## PsbP domain-containing protein 2, chloroplastic (PPD2) in Arabidopsis thaliana

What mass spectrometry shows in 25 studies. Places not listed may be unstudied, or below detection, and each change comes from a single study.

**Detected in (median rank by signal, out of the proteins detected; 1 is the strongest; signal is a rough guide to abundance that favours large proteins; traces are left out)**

• whole plant	no. 1800 of 6500 (3 studies, 1600 to 3200)
• rosette	no. 1600 of 4000 (2 studies)
• leaf	no. 1500 of 3000 (7 studies, 1000 to 1800)
• leaf epidermis	no. 2100 of 3700 (1 study)
• seedling	no. 3000 of 5400 (8 studies, middle half 2100 to 3500)
• leaf epidermis (Arabidopsis thaliana with Fusarium graminearum)	no. 2500 of 3600 (1 study)
• shoot	no. 3200 of 5200 (2 studies, 2900 to 3400)

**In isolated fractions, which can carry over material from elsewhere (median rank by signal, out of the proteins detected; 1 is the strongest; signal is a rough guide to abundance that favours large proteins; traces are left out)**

• shoot, thylakoids	no. 400 of 2600 (1 study)

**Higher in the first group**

• 24 h white light vs 0 h (etiolated) — whole seedlings of Arabidopsis thaliana Col-0 grown 3 days in the dark — 2.4-fold (n=3)
• 48 h white light vs 0 h (etiolated) — whole seedlings of Arabidopsis thaliana Col-0 grown 3 days in the dark — 3-fold (n=3)
• 72 h white light vs 0 h (etiolated) — whole seedlings of Arabidopsis thaliana Col-0 grown 3 days in the dark — 3.6-fold (n=3)

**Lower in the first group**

• pNHP1 line vs wild type — leaves of 28-day-old Arabidopsis thaliana plants — 1.6-fold (n=3)
• nitrogen starvation vs control with nitrogen — Arabidopsis thaliana Col-0 plants — 2.2-fold (n=4)
• nitrogen starvation vs control with nitrogen, in atg5 knockout — Arabidopsis thaliana plants — 2.7-fold (n=4)
• carbon starvation vs control with carbon, in atg7 knockout — Arabidopsis thaliana plants — 2.9-fold (n=4)
• nitrogen starvation vs control with nitrogen, in atg7 knockout — Arabidopsis thaliana plants — 4.1-fold (n=4)
• nitrogen starvation vs control with nitrogen, in atg8 nine-gene mutant — Arabidopsis thaliana plants — 4.3-fold (n=4)